## CPPED1 Serine/threonine-protein phosphatase CPPED1 in Macaca fascicularis

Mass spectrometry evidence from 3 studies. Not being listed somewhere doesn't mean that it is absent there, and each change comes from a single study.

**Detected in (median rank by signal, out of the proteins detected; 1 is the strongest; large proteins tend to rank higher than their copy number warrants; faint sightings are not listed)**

• liver — rank 830 of 4300 (1 study)
• cerebral cortex — rank 1600 of 5300 (1 study)
• spinal cord — rank 1700 of 5200 (1 study)

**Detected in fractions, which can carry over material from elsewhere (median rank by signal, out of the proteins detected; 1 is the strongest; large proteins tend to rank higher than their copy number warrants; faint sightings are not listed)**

• cerebral cortex, synaptosomes — rank 2300 of 7900 (1 study)